**Whole-cell proteome of human HEK293 Flp-In T-REx cells expressing free miniTurbo (1 to 377 of 6415)**

This HEK293-derived Flp-In T-REx line carries a tetracycline-inducible miniTurbo biotin ligase that is not fused to any bait. It serves as the control for proximity-labelling experiments with proteasome-tagged lines. The cells were induced for four days and given biotin for two hours. The sample is total cell lysate, not a streptavidin pull-down.

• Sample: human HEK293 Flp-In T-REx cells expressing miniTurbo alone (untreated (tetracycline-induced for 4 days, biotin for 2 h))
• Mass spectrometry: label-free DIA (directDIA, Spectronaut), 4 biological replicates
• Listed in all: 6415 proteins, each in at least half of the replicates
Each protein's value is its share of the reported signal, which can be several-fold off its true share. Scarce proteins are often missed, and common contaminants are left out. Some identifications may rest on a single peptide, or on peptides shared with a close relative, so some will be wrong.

rank,gene,name,abundance (%)
1,ACTG1,"Actin, cytoplasmic 2",0.51
2,TUBB,Tubulin beta chain,0.48
3,RPL39/RPL39P5,Large ribosomal subunit protein eL39,0.47
4,RPS25,Small ribosomal subunit protein eS25,0.46
5,RPL38,Large ribosomal subunit protein eL38,0.41
6,RAN,GTP-binding nuclear protein Ran,0.39
7,RPL12,Large ribosomal subunit protein uL11,0.37
8,RPS16,Small ribosomal subunit protein uS9,0.35
9,RPLP1,Large ribosomal subunit protein P1,0.27
10,STMN1,Stathmin,0.27
11,DDT,D-dopachrome decarboxylase,0.24
12,ATP5F1E/ATP5F1EP2,"ATP synthase F(1) complex subunit epsilon, mitochondrial",0.23
13,PHB2,Prohibitin-2,0.22
14,RPL28,Large ribosomal subunit protein eL28,0.22
15,EEF1A1,Elongation factor 1-alpha 1,0.21
16,HPRT1,Hypoxanthine-guanine phosphoribosyltransferase,0.2
17,RPS4X,"Small ribosomal subunit protein eS4, X isoform",0.19
18,ATP5MF,"ATP synthase F(0) complex subunit f, mitochondrial",0.18
19,PRDX3,"Thioredoxin-dependent peroxide reductase, mitochondrial",0.18
20,GLO1,Lactoylglutathione lyase,0.16
21,EEF1G,Elongation factor 1-gamma,0.16
22,PTMA,Prothymosin alpha,0.16
23,RPL36A,Large ribosomal subunit protein eL42,0.16
24,CS,"Citrate synthase, mitochondrial",0.16
25,RPS11,Small ribosomal subunit protein uS17,0.16
26,RPL27,Large ribosomal subunit protein eL27,0.16
27,RPL23,Large ribosomal subunit protein uL14,0.15
28,SEC61G,Protein transport protein Sec61 subunit gamma,0.14
29,EIF5A,Eukaryotic translation initiation factor 5A-1,0.13
30,RPS12,Small ribosomal subunit protein eS12,0.13
31,RPS9,Small ribosomal subunit protein uS4,0.13
32,ATP5PD,"ATP synthase peripheral stalk subunit d, mitochondrial",0.13
33,NEDD8,Ubiquitin-like protein NEDD8,0.13
34,PRDX2,Peroxiredoxin-2,0.12
35,PHB1,Prohibitin 1,0.12
36,VDAC2,Non-selective voltage-gated ion channel VDAC2,0.12
37,HSD17B10,3-hydroxyacyl-CoA dehydrogenase type-2,0.12
38,RPL6,Large ribosomal subunit protein eL6,0.12
39,RPL34,Large ribosomal subunit protein eL34,0.11
40,ATP5PO,"ATP synthase peripheral stalk subunit OSCP, mitochondrial",0.11
41,PARK7,Parkinson disease protein 7,0.11
42,ATP5F1A,"ATP synthase F(1) complex subunit alpha, mitochondrial",0.11
43,PCNA,Proliferating cell nuclear antigen,0.11
44,ALDOA,Fructose-bisphosphate aldolase A,0.11
45,RPL24,Large ribosomal subunit protein eL24,0.11
46,RPS2,Small ribosomal subunit protein uS5,0.11
47,PEBP1,Phosphatidylethanolamine-binding protein 1,0.11
48,TXN,Thioredoxin,0.11
49,PSMB6,Proteasome subunit beta type-6,0.11
50,FAU,Ubiquitin-like FUBI-ribosomal protein eS30 fusion protein,0.11
51,RPL35,Large ribosomal subunit protein uL29,0.1
52,COX5A,"Cytochrome c oxidase subunit 5A, mitochondrial",0.1
53,MRGBP,MRG/MORF4L-binding protein,0.1
54,SNRPB/SNRPN,Small nuclear ribonucleoprotein-associated proteins B and B',0.1
55,TBCA,Tubulin-specific chaperone A,0.1
56,POLK,DNA polymerase kappa,0.099
57,ATP5F1D,"ATP synthase F(1) complex subunit delta, mitochondrial",0.098
58,CBR1,Carbonyl reductase [NADPH] 1,0.098
59,SLC25A4,ADP/ATP translocase 1,0.097
60,GPI,Glucose-6-phosphate isomerase,0.097
61,TPM3,Tropomyosin alpha-3 chain,0.096
62,ATP5ME,"ATP synthase F(0) complex subunit e, mitochondrial",0.096
63,UCHL1,Ubiquitin carboxyl-terminal hydrolase isozyme L1,0.095
64,CALR,Calreticulin,0.095
65,H2BC12/H2BC12L/H2BC5/…,Histone H2B type 1-K,0.095
66,EIF4EBP1,Eukaryotic translation initiation factor 4E-binding protein 1,0.094
67,MDH2,"Malate dehydrogenase, mitochondrial",0.093
68,RACK1,Small ribosomal subunit protein RACK1,0.092
69,COX4I1,"Cytochrome c oxidase subunit 4 isoform 1, mitochondrial",0.091
70,RPS27,Small ribosomal subunit protein eS27,0.09
71,APRT,Adenine phosphoribosyltransferase,0.09
72,ACTA1,"Actin, alpha skeletal muscle",0.09
73,OSTC,Oligosaccharyltransferase complex subunit OSTC,0.089
74,PIN4,Peptidyl-prolyl cis-trans isomerase NIMA-interacting 4,0.089
75,EDF1,Endothelial differentiation-related factor 1,0.088
76,RPS3,Small ribosomal subunit protein uS3,0.088
77,NDUFA4,Cytochrome c oxidase subunit NDUFA4,0.088
78,EIF2S3,Eukaryotic translation initiation factor 2 subunit 3,0.087
79,STRAP,Serine-threonine kinase receptor-associated protein,0.087
80,PRDX6,Peroxiredoxin-6,0.087
81,AHCY,Adenosylhomocysteinase,0.086
82,ATP5F1B,"ATP synthase F(1) complex subunit beta, mitochondrial",0.086
83,ATP5F1C,"ATP synthase F(1) complex subunit gamma, mitochondrial",0.085
84,RPLP0,Large ribosomal subunit protein uL10,0.085
85,PCBP2,Poly(rC)-binding protein 2,0.084
86,TCP1,T-complex protein 1 subunit alpha,0.084
87,COX6B1,Cytochrome c oxidase subunit 6B1,0.084
88,UBE2M,NEDD8-conjugating enzyme Ubc12,0.083
89,PFDN2,Prefoldin subunit 2,0.083
90,HNRNPK,Heterogeneous nuclear ribonucleoprotein K,0.082
91,CCT6A,T-complex protein 1 subunit zeta,0.082
92,CLTA,Clathrin light chain A,0.081
93,LDHB,L-lactate dehydrogenase B chain,0.081
94,ATIC,Bifunctional purine biosynthesis protein ATIC,0.08
95,DDX17,Probable ATP-dependent RNA helicase DDX17,0.08
96,ATP5MG,"ATP synthase F(0) complex subunit g, mitochondrial",0.08
97,GAPDH,Glyceraldehyde-3-phosphate dehydrogenase,0.08
98,U2AF2,Splicing factor U2AF 65 kDa subunit,0.079
99,EEF2,Elongation factor 2,0.079
100,UBA1,Ubiquitin-like modifier-activating enzyme 1,0.079
101,DAD1,Dolichyl-diphosphooligosaccharide--protein glycosyltransferase subunit DAD1,0.078
102,PFDN6,Prefoldin subunit 6,0.078
103,PHGDH,D-3-phosphoglycerate dehydrogenase,0.078
104,SNRPC,U1 small nuclear ribonucleoprotein C,0.078
105,SUMO1,Small ubiquitin-related modifier 1,0.078
106,LDHA,L-lactate dehydrogenase A chain,0.078
107,PPP1CC,Serine/threonine-protein phosphatase PP1-gamma catalytic subunit,0.078
108,APEX1,DNA repair nuclease/redox regulator APEX1,0.078
109,DBI,Acyl-CoA-binding protein,0.077
110,SRSF3,Serine/arginine-rich splicing factor 3,0.077
111,PFN1,Profilin-1,0.076
112,TPI1,Triosephosphate isomerase,0.076
113,RPL4,Large ribosomal subunit protein uL4,0.075
114,RPS13,Small ribosomal subunit protein uS15,0.075
115,PPP2CA,Serine/threonine-protein phosphatase 2A catalytic subunit alpha isoform,0.074
116,SSBP1,"Single-stranded DNA-binding protein, mitochondrial",0.074
117,TMCO1,Calcium load-activated calcium channel,0.074
118,VHL,von Hippel-Lindau disease tumor suppressor,0.074
119,VDAC1,Non-selective voltage-gated ion channel VDAC1,0.074
120,PSMA6,Proteasome subunit alpha type-6,0.073
121,ERP29,Endoplasmic reticulum resident protein 29,0.073
122,RPL32,Large ribosomal subunit protein eL32,0.072
123,CCT5,T-complex protein 1 subunit epsilon,0.072
124,BOLA2,BolA-like protein 2,0.072
125,PPP2R1A,Serine/threonine-protein phosphatase 2A 65 kDa regulatory subunit A alpha isoform,0.072
126,SRP9,Signal recognition particle 9 kDa protein,0.072
127,ZDHHC13,Palmitoyltransferase ZDHHC13,0.072
128,EIF3G,Eukaryotic translation initiation factor 3 subunit G,0.072
129,PTBP1,Polypyrimidine tract-binding protein 1,0.071
130,COX7A2,"Cytochrome c oxidase subunit 7A2, mitochondrial",0.071
131,CBX3,Chromobox protein homolog 3,0.071
132,ENSA,Alpha-endosulfine,0.071
133,RPL31,Large ribosomal subunit protein eL31,0.071
134,SNRPA1,U2 small nuclear ribonucleoprotein A',0.071
135,DYNLL1,"Dynein light chain 1, cytoplasmic",0.071
136,SRSF7,Serine/arginine-rich splicing factor 7,0.07
137,FASN,Fatty acid synthase,0.07
138,CKB,Creatine kinase B-type,0.07
139,SKP1,S-phase kinase-associated protein 1,0.07
140,CDK1,Cyclin-dependent kinase 1,0.07
141,EIF4A1,Eukaryotic initiation factor 4A-I,0.07
142,CCT7,T-complex protein 1 subunit eta,0.07
143,RAC1,Ras-related C3 botulinum toxin substrate 1,0.069
144,CARD10,Caspase recruitment domain-containing protein 10,0.069
145,CTPS1,CTP synthase 1,0.069
146,PSMA4,Proteasome subunit alpha type-4,0.069
147,RPL30,Large ribosomal subunit protein eL30,0.069
148,YWHAB,14-3-3 protein beta/alpha,0.069
149,RPS5,Small ribosomal subunit protein uS7,0.069
150,PKM,Pyruvate kinase PKM,0.068
151,MYL6,Myosin light polypeptide 6,0.068
152,PFDN5,Prefoldin subunit 5,0.068
153,RANBP1,Ran-specific GTPase-activating protein,0.068
154,HSPD1,"60 kDa heat shock protein, mitochondrial",0.068
155,ATP5MK,"ATP synthase F(0) complex subunit k, mitochondrial",0.067
156,CNBP,CCHC-type zinc finger nucleic acid binding protein,0.067
157,LSM3,U6 snRNA-associated Sm-like protein LSm3,0.067
158,TXNDC17,Thioredoxin domain-containing protein 17,0.066
159,JPT2,Jupiter microtubule associated homolog 2,0.066
160,PSMB1,Proteasome subunit beta type-1,0.066
161,RCC2,Protein RCC2,0.066
162,CSE1L,Exportin-2,0.066
163,PPP1CA,Serine/threonine-protein phosphatase PP1-alpha catalytic subunit,0.065
164,LSM5,U6 snRNA-associated Sm-like protein LSm5,0.065
165,ACLY,ATP-citrate synthase,0.065
166,PSMA2,Proteasome subunit alpha type-2,0.065
167,RNPS1,RNA-binding protein with serine-rich domain 1,0.065
168,SERBP1,SERPINE1 mRNA-binding protein 1,0.065
169,PSMA5,Proteasome subunit alpha type-5,0.064
170,PGD,"6-phosphogluconate dehydrogenase, decarboxylating",0.064
171,CHCHD1,Small ribosomal subunit protein mS37,0.064
172,HACD3,Very-long-chain (3R)-3-hydroxyacyl-CoA dehydratase 3,0.064
173,PRDX5,"Peroxiredoxin-5, mitochondrial",0.064
174,HMGA1,High mobility group protein HMG-I/HMG-Y,0.063
175,ANXA2,Annexin A2,0.063
176,COX7C,"Cytochrome c oxidase subunit 7C, mitochondrial",0.063
177,CARHSP1,Calcium-regulated heat-stable protein 1,0.063
178,GSTP1,Glutathione S-transferase P,0.063
179,EIF3E,Eukaryotic translation initiation factor 3 subunit E,0.063
180,DDX3X,ATP-dependent RNA helicase DDX3X,0.063
181,PPIA,Peptidyl-prolyl cis-trans isomerase A,0.063
182,TARS1,"Threonine--tRNA ligase 1, cytoplasmic",0.063
183,MAGOHB,Protein mago nashi homolog 2,0.063
184,RPL7A,Large ribosomal subunit protein eL8,0.062
185,RPL14,Large ribosomal subunit protein eL14,0.062
186,SSR1,Translocon-associated protein subunit alpha,0.062
187,CDKN2A,Cyclin-dependent kinase inhibitor 2A,0.062
188,HSPA1L,Heat shock 70 kDa protein 1-like,0.062
189,RPL15,Large ribosomal subunit protein eL15,0.061
190,PA2G4,Proliferation-associated protein 2G4,0.061
191,CSTB,Cystatin-B,0.061
192,CNIH4,Protein cornichon homolog 4,0.061
193,PPP1CB,Serine/threonine-protein phosphatase PP1-beta catalytic subunit,0.061
194,SRSF1,Serine/arginine-rich splicing factor 1,0.06
195,PGK1,Phosphoglycerate kinase 1,0.06
196,SUMO2,Small ubiquitin-related modifier 2,0.06
197,RBMX,"RNA-binding motif protein, X chromosome",0.06
198,GDI1,Rab GDP dissociation inhibitor alpha,0.06
199,YWHAE,14-3-3 protein epsilon,0.06
200,SHMT2,"Serine hydroxymethyltransferase, mitochondrial",0.06
201,SRSF2,Serine/arginine-rich splicing factor 2,0.06
202,RPL29,Large ribosomal subunit protein eL29,0.06
203,PRDX1,Peroxiredoxin-1,0.059
204,HSP90AB1,Heat shock protein HSP 90-beta,0.059
205,ATP5MJ,"ATP synthase F(0) complex subunit j, mitochondrial",0.059
206,RPSA,Small ribosomal subunit protein uS2,0.059
207,RPL7,Large ribosomal subunit protein uL30,0.059
208,LRRC59,Leucine-rich repeat-containing protein 59,0.059
209,ESD,S-formylglutathione hydrolase,0.059
210,CHCHD2,Coiled-coil-helix-coiled-coil-helix domain-containing protein 2,0.059
211,MDH1,"Malate dehydrogenase, cytoplasmic",0.059
212,MAP1LC3B2/MAP1LC3B,Microtubule-associated protein 1 light chain 3 beta 2,0.058
213,RPL36,Large ribosomal subunit protein eL36,0.058
214,TMA7,Translation machinery-associated protein 7,0.058
215,DPM3,Dolichol-phosphate mannosyltransferase subunit 3,0.058
216,TRAP1,"Heat shock protein 75 kDa, mitochondrial",0.057
217,CCT2,T-complex protein 1 subunit beta,0.057
218,NOLC1,Nucleolar and coiled-body phosphoprotein 1,0.057
219,KHSRP,Far upstream element-binding protein 2,0.057
220,NPM3,Nucleoplasmin-3,0.057
221,LAMP2,Lysosome-associated membrane glycoprotein 2,0.057
222,TALDO1,Transaldolase,0.056
223,RTCB,RNA-splicing ligase RtcB homolog,0.056
224,FKBP3,Peptidyl-prolyl cis-trans isomerase FKBP3,0.056
225,GANAB,Neutral alpha-glucosidase AB,0.056
226,TIMM50,Mitochondrial import inner membrane translocase subunit TIM50,0.055
227,TMEM167A,Protein kish-A,0.055
228,RPS27L,Ribosomal protein eS27-like,0.055
229,CALM1,Calmodulin,0.055
230,RAB7A,Ras-related protein Rab-7a,0.055
231,SURF4,Surfeit locus protein 4,0.055
232,BUB3,Mitotic checkpoint protein BUB3,0.055
233,FUBP1,Far upstream element-binding protein 1,0.054
234,MT-ATP6,ATP synthase F(0) complex subunit a,0.054
235,EIF4E,Eukaryotic translation initiation factor 4E,0.054
236,XRCC6,X-ray repair cross-complementing protein 6,0.054
237,SF3B6,Splicing factor 3B subunit 6,0.054
238,ZNF428,Zinc finger protein 428,0.054
239,SLC25A11,Mitochondrial 2-oxoglutarate/malate carrier protein,0.054
240,UBE2L3,Ubiquitin-conjugating enzyme E2 L3,0.054
241,MGST1,Microsomal glutathione S-transferase 1,0.054
242,ATP5PB,"ATP synthase peripheral stalk subunit b, mitochondrial",0.054
243,NME1,Nucleoside diphosphate kinase A,0.053
244,RPS17,Small ribosomal subunit protein eS17,0.053
245,P4HB,Protein disulfide-isomerase,0.053
246,RAB5C,Ras-related protein Rab-5C,0.053
247,PRKDC,DNA-dependent protein kinase catalytic subunit,0.053
248,ISYNA1,Inositol-3-phosphate synthase 1,0.053
249,RPL27A,Large ribosomal subunit protein uL15,0.053
250,LBR,Delta(14)-sterol reductase LBR,0.053
251,PSMC2,26S proteasome regulatory subunit 7,0.053
252,SND1,Staphylococcal nuclease domain-containing protein 1,0.053
253,DGCR6/DGCR6L,Protein DGCR6,0.053
254,PSMC5,26S proteasome regulatory subunit 8,0.053
255,HIGD1A,"HIG1 domain family member 1A, mitochondrial",0.053
256,CAPZB,F-actin-capping protein subunit beta,0.052
257,ECHS1,"Enoyl-CoA hydratase, mitochondrial",0.052
258,DUT,"Deoxyuridine 5'-triphosphate nucleotidohydrolase, mitochondrial",0.052
259,EIF3F,Eukaryotic translation initiation factor 3 subunit F,0.052
260,UQCR10,Cytochrome b-c1 complex subunit 9,0.052
261,RAB11B,Ras-related protein Rab-11B,0.052
262,TIMM8B,Mitochondrial import inner membrane translocase subunit Tim8 B,0.051
263,SNRPD1,Small nuclear ribonucleoprotein Sm D1,0.051
264,EIF3B,Eukaryotic translation initiation factor 3 subunit B,0.051
265,ENO1,Alpha-enolase,0.051
266,EEF1E1,Eukaryotic translation elongation factor 1 epsilon-1,0.051
267,NPM1,Nucleophosmin,0.051
268,PDIA3,Protein disulfide-isomerase A3,0.051
269,API5,Apoptosis inhibitor 5,0.051
270,NACA,"Nascent polypeptide-associated complex subunit alpha, muscle-specific form",0.051
271,EEF1A2,Elongation factor 1-alpha 2,0.05
272,LTA4H,Leukotriene A-4 hydrolase,0.05
273,RPL18A,Large ribosomal subunit protein eL20,0.05
274,RBM39,RNA-binding protein 39,0.05
275,RPS14,Small ribosomal subunit protein uS11,0.05
276,XRCC5,X-ray repair cross-complementing protein 5,0.05
277,SLC25A1,"Tricarboxylate transport protein, mitochondrial",0.05
278,MBNL1,Muscleblind-like protein 1,0.05
279,TIMM13,Mitochondrial import inner membrane translocase subunit Tim13,0.05
280,ATP1B3,Sodium/potassium-transporting ATPase subunit beta-3,0.05
281,PDAP1,28 kDa heat- and acid-stable phosphoprotein,0.05
282,PSMF1,Proteasome inhibitor PI31 subunit,0.05
283,RPS8,Small ribosomal subunit protein eS8,0.05
284,MRPS28,Small ribosomal subunit protein bS1m,0.049
285,NENF,Neudesin,0.049
286,PSME1,Proteasome activator complex subunit 1,0.049
287,RPN1,Dolichyl-diphosphooligosaccharide--protein glycosyltransferase subunit 1,0.049
288,PGLS,6-phosphogluconolactonase,0.049
289,SLC25A3,Solute carrier family 25 member 3,0.049
290,GHITM,Growth hormone-inducible transmembrane protein,0.049
291,SNRNP70,U1 small nuclear ribonucleoprotein 70 kDa,0.049
292,RPS18,Small ribosomal subunit protein uS13,0.049
293,ATAD3A,ATPase family AAA domain-containing protein 3A,0.049
294,ANP32B,Acidic leucine-rich nuclear phosphoprotein 32 family member B,0.048
295,PPA1,Inorganic pyrophosphatase,0.048
296,ARF4,ADP-ribosylation factor 4,0.048
297,MTHFD1,"C-1-tetrahydrofolate synthase, cytoplasmic",0.048
298,SYNCRIP,Heterogeneous nuclear ribonucleoprotein Q,0.048
299,DARS1,"Aspartate--tRNA ligase, cytoplasmic",0.048
300,PRAF2,PRA1 family protein 2,0.048
301,UBE2N,Ubiquitin-conjugating enzyme E2 N,0.048
302,PTGES3,Prostaglandin E synthase 3,0.048
303,IGF2BP1,Insulin-like growth factor 2 mRNA-binding protein 1,0.047
304,AK2,"Adenylate kinase 2, mitochondrial",0.047
305,HNRNPF,Heterogeneous nuclear ribonucleoprotein F,0.047
306,NARS1,"Asparagine--tRNA ligase, cytoplasmic",0.047
307,PCNP,PEST proteolytic signal-containing nuclear protein,0.047
308,ASNS,Asparagine synthetase [glutamine-hydrolyzing],0.047
309,SET,Protein SET,0.047
310,MGST2,Microsomal glutathione S-transferase 2,0.047
311,CLTC,Clathrin heavy chain 1,0.047
312,CLIC1,Chloride intracellular channel protein 1,0.047
313,HDGF,Hepatoma-derived growth factor,0.046
314,OAT,"Ornithine aminotransferase, mitochondrial",0.046
315,PSMB2,Proteasome subunit beta type-2,0.046
316,PCMT1,Protein-L-isoaspartate(D-aspartate) O-methyltransferase,0.046
317,TPM4,Tropomyosin alpha-4 chain,0.046
318,HSP90AA1,Heat shock protein HSP 90-alpha,0.046
319,CAPRIN1,Caprin-1,0.046
320,YARS1,"Tyrosine--tRNA ligase, cytoplasmic",0.046
321,EIF3I,Eukaryotic translation initiation factor 3 subunit I,0.046
322,MRPL12,Large ribosomal subunit protein bL12m,0.046
323,RPL35A,Large ribosomal subunit protein eL33,0.046
324,TOMM20,Mitochondrial import receptor subunit TOM20 homolog,0.046
325,KPNB1,Importin subunit beta-1,0.046
326,GART,Trifunctional purine biosynthetic protein adenosine-3,0.046
327,SF1,Splicing factor 1,0.045
328,COX6C,Cytochrome c oxidase subunit 6C,0.045
329,IDH3A,"Isocitrate dehydrogenase [NAD] subunit alpha, mitochondrial",0.045
330,NPEPPS,Puromycin-sensitive aminopeptidase,0.045
331,MRPS34,Small ribosomal subunit protein mS34,0.045
332,DDX5,Probable ATP-dependent RNA helicase DDX5,0.045
333,RPL18,Large ribosomal subunit protein eL18,0.045
334,TMEM33,Transmembrane protein 33,0.045
335,miniTurbo,miniTurbo,0.045
336,TUBB2A,Tubulin beta-2A chain,0.045
337,RPL3,Large ribosomal subunit protein uL3,0.045
338,UQCRH,"Cytochrome b-c1 complex subunit 6, mitochondrial",0.045
339,OLA1,Obg-like ATPase 1,0.045
340,ATP6V1A,V-type proton ATPase catalytic subunit A,0.045
341,ARL1,ADP-ribosylation factor-like protein 1,0.045
342,DYNLRB1,Dynein light chain roadblock-type 1,0.045
343,SSR3,Translocon-associated protein subunit gamma,0.045
344,PSMC6,26S proteasome regulatory subunit 10B,0.045
345,XPO1,Exportin-1,0.045
346,FARSB,Phenylalanine--tRNA ligase beta subunit,0.044
347,ARL3,ADP-ribosylation factor-like protein 3,0.044
348,PAICS,Bifunctional phosphoribosylaminoimidazole carboxylase/phosphoribosylaminoimidazole succinocarboxamide synthetase,0.044
349,TPT1,Translationally-controlled tumor protein,0.044
350,COPZ1,Coatomer subunit zeta-1,0.044
351,DPY30,Protein dpy-30 homolog,0.044
352,FEN1,Flap endonuclease 1,0.044
353,PRPF19,Pre-mRNA-processing factor 19,0.044
354,LSM6,U6 snRNA-associated Sm-like protein LSm6,0.044
355,TUFM,"Elongation factor Tu, mitochondrial",0.044
356,ETFA,"Electron transfer flavoprotein subunit alpha, mitochondrial",0.044
357,PSMB5,Proteasome subunit beta type-5,0.044
358,PSMA3,Proteasome subunit alpha type-3,0.044
359,TRMT112,Multifunctional methyltransferase subunit TRM112-like protein,0.044
360,HNRNPM,Heterogeneous nuclear ribonucleoprotein M,0.044
361,GOT1,"Aspartate aminotransferase, cytoplasmic",0.044
362,CNPY2,Protein canopy homolog 2,0.044
363,PEF1,Peflin,0.044
364,UBA2,SUMO-activating enzyme subunit 2,0.044
365,CAPZA1,F-actin-capping protein subunit alpha-1,0.044
366,PSMA1,Proteasome subunit alpha type-1,0.044
367,DHCR7,7-dehydrocholesterol reductase,0.044
368,SEPHS1,"Selenide, water dikinase 1",0.043
369,ELOB,Elongin-B,0.043
370,GLUD1,"Glutamate dehydrogenase 1, mitochondrial",0.043
371,RPL37A,Large ribosomal subunit protein eL43,0.043
372,MCM7,DNA replication licensing factor MCM7,0.043
373,PNP,Purine nucleoside phosphorylase,0.043
374,MOB1A,MOB kinase activator 1A,0.043
375,PSAT1,Phosphoserine aminotransferase,0.043
376,KCTD12,BTB/POZ domain-containing protein KCTD12,0.043
377,GOT2,"Aspartate aminotransferase, mitochondrial",0.043

Cytoplasmic actin, tubulin, ribosomal proteins, translation factors and mitochondrial ATP synthase subunits dominate the most abundant proteins. Glycolytic enzymes such as ALDOA and PGAM1 also appear.